## imb-2 – Importin N-terminal domain-containing protein, Caenorhabditis elegans

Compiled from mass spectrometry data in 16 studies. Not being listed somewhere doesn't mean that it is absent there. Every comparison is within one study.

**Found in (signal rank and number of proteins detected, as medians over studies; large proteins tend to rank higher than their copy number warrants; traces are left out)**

• embryo  #970 of 1900 (1 study)
• larva  #1800 of 3300 (1 study)
• whole animal  #2300 of 5500 (2 studies, 2100 to 2600)
• young adult  #2300 of 5200 (2 studies, 2100 to 2500)
• whole organism  #2300 of 4500 (3 studies, 1900 to 2600)
• gonad  #1900 of 2700 (1 study)
• whole body  #2600 of 5100 (3 studies, 2200 to 2900)

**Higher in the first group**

• insoluble protein aggregates from Caenorhabditis elegans; day 6 vs day 0, wild type: 1.7-fold (n=3)

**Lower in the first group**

• soluble fraction of lysate from non-synchronized hsp-17 deletion Caenorhabditis elegans heated at 37 °C; added Sip1 vs no added chaperone: 1.7-fold (n=4)

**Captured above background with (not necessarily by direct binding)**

• streptavidin pull-downs from Caenorhabditis elegans worms; UFD-3 TurboID pull-down vs no TurboID control: 10-fold (n=3)
• TurboID proximity-labelling pull-downs from adult Caenorhabditis elegans; TurboID::NPP-14 pull-down vs TurboID::PIE-1 3'UTR control: 69-fold (n=3)